Title: Catalase (RHTO_01370), Rhodotorula toruloides

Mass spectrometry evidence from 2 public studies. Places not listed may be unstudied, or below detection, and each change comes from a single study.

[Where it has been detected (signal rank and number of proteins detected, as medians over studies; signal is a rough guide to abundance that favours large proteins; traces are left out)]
cultured cells: no. 1500 of 2800 (1 study)

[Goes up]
xylose vs glucose as sole carbon source, in Rhodotorula toruloides CBS 14 cells grown in batch bioreactor cultures under nitrogen limitation: 1.9× (n=3)
120 h stationary phase vs 48 h exponential phase, in Rhodotorula toruloides cells grown on xylose in batch bioreactors: 7.2× (n=3)
168 h late stationary phase vs 48 h exponential phase, in Rhodotorula toruloides cells grown on xylose in batch bioreactors: 8× (n=3)
adapted strain with 20 mmol/L H2O2 (171 h) vs parental strain without H2O2 (168 h), both in late stationary phase, in Rhodotorula toruloides cells grown on xylose in batch bioreactors: 4.5× (n=3)